# Pro-Thr-Thr

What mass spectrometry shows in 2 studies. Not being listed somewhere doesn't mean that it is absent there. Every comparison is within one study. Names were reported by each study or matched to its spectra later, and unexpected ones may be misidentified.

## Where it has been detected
* infected red blood cells (Plasmodium falciparum with Homo sapiens); 1 study
* infected red blood cells (Plasmodium falciparum); 1 study

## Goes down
* MACS-purified trophozoite-stage Plasmodium falciparum 3D7-infected human red blood cells; MLN0128 (10x IC50, 2.5 h) vs untreated: 7.2× (n=3)
* MACS-purified trophozoite-stage Plasmodium falciparum 3D7-infected human red blood cells; MMV652103 (10x IC50, 2.5 h) vs untreated: 2.4× (n=3)
* MACS-purified trophozoite-stage Plasmodium falciparum 3D7-infected human red blood cells; MMV1900328 (10x IC50, 2.5 h) vs untreated: 4.6× (n=3)
* MACS-purified trophozoite-stage Plasmodium falciparum Dd2 infected red blood cells; ZY19489 (10x IC50, 2.5 h) vs no drug: 6.1× (n=3)